# rpb-11 Probable DNA-directed RNA polymerase II subunit RPB11 in Caenorhabditis elegans [Q9XVH6]

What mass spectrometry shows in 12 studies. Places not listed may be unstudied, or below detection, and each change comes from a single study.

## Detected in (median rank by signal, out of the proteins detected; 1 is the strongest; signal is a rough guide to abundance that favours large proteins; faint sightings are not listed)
- gonad  #1600 of 2500 (1 study)
- whole body  #2600 of 5100 (5 studies, 1200 to 3500)
- whole organism  #2600 of 4800 (2 studies, 2200 to 3000)
- young adult  #2800 of 5200 (2 studies, 2200 to 3400)

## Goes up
- whole adult C. elegans worms | day 15 vs day 1 of adulthood, wild type | 2.5-fold (n=4)

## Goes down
- soluble fraction of lysate from non-synchronized hsp-17 deletion Caenorhabditis elegans heated at 37 °C | added Sip1 vs no added chaperone | 2-fold (n=4)
- whole adult C. elegans worms | daf-2(e1370) vs wild type, both at day 15 of adulthood | 2.6-fold (n=4)